**Rattus norvegicus Growth differentiation factor 1 (Cers1)**

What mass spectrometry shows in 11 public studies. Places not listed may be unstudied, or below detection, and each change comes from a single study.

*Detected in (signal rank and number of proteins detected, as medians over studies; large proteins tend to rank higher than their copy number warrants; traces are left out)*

- frontal cortex | rank 2500 of 4800 (1 study)
- INS-1E cells | rank 3900 of 10000 (1 study)
- hippocampus | rank 3400 of 6800 (4 studies, 1800 to 5600)
- cortical neurons | rank 3100 of 4700 (1 study)
- medial amygdala | rank 3100 of 4500 (1 study)
- spinal cord | rank 4100 of 6900 (2 studies, 3800 to 4500)

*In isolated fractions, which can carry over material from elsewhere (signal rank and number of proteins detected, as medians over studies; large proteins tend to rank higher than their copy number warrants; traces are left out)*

- INS-1E cells, membranes | rank 1800 of 9300 (1 study)

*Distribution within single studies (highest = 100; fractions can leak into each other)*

- fractions of INS-1E cells: membranes 100, whole 33, nucleus 14

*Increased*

- neonatal rat ventricular myocytes in culture | Tbx18 transduction vs GFP transduction | 1.7× (n=5)

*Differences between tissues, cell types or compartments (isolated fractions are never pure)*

- Rattus norvegicus INS-1E cells | membrane fraction vs total lysate | 2.3× higher (n=3)
- Rattus norvegicus INS-1E cells | nucleus vs total lysate | 2.5× lower (n=3)